== A0A287V735 (Uncharacterized protein), Hordeum vulgare ==

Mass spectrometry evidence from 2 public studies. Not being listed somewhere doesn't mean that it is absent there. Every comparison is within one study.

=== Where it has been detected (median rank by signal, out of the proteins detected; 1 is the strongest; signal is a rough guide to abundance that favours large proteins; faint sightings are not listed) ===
• root — #260 of 1900 (1 study)
• shoot — #280 of 1800 (1 study)
• root tip — #620 of 3900 (1 study)

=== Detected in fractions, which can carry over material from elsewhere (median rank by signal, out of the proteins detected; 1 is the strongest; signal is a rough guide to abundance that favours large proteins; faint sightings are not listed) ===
• root tip, chromosomes — #670 of 3400 (1 study)
• root tip, chromosome-depleted fraction — #910 of 4200 (1 study)